**SAUSA300_1651 – CBS domain protein in Staphylococcus aureus**

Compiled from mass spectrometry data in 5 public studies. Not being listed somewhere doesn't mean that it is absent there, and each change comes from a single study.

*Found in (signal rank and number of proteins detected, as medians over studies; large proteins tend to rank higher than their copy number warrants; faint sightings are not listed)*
cultured cells — rank 1000 of 1700 (4 studies, 830 to 1100)

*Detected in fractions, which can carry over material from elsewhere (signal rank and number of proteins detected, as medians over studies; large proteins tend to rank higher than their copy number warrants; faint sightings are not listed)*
cultured cells, culture medium — rank 410 of 1400 (1 study)

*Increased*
growth in milk vs growth on BHI, in Staphylococcus aureus JE2 (MRSA) cultures grown on agar: 1.5x (n=5)